== Rattus norvegicus AABR07034729.1, Ig-like domain-containing protein [A0A0G2K332] ==

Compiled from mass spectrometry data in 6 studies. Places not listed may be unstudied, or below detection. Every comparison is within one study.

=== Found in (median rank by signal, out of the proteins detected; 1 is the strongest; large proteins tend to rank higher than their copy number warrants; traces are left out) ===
- blood plasma | rank 140 of 670 (2 studies, 120 to 160)
- urine | rank 1000 of 1900 (1 study)
- submandibular gland | rank 2300 of 4700 (1 study)
- heart | rank 2700 of 5400 (2 studies)

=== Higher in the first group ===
- lung tissue of rats; 3 h after oleic acid vs before treatment: 5.1x (n=3)
- lung tissue of rats; 6 h after oleic acid vs before treatment: 7x (n=3)